**Vitis vinifera VIT_09s0002g01040 – Subtilisin-like protease SBT1.4 [F6HXV5]**

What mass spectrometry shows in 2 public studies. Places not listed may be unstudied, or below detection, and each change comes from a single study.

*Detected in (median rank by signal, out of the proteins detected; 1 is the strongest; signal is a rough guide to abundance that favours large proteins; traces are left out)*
* leaf petiole (Vitis vinifera with Grapevine red blotch virus)	#130 of 4000 (1 study)
* leaf petiole	#140 of 3900 (1 study)
* leaf (Vitis vinifera with Grapevine red blotch virus)	#1200 of 3000 (1 study)
* young leaf (Vitis vinifera with Grapevine red blotch virus)	#1100 of 2400 (1 study)
* berry mesocarp	#910 of 1400 (1 study)
* young leaf	#1300 of 2400 (1 study)
* leaf	#1500 of 2900 (1 study)